# Canis lupus UBAP2, Ubiquitin associated protein 2

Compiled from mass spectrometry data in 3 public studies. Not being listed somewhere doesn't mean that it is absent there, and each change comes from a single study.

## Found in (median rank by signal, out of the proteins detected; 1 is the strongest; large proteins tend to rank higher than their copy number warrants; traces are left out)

- endothelial colony-forming cells; #3000 of 7200 (1 study)

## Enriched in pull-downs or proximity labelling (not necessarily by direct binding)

- OSBP-TurboID vs wild-type cells without TurboID — streptavidin pull-downs from canine MDCK cells stably expressing OSBP-TurboID-HA vs streptavidin pull-downs from wild-type canine MDCK cells without TurboID — 6× (n=3)
- Pals1-APEX2-EGFP with H2O2 (0 min) vs no-peroxide control — streptavidin pull-downs of APEX2 proximity-labelled proteins from MDCK-II cells — quantified only in Pals1 0 min (n=3)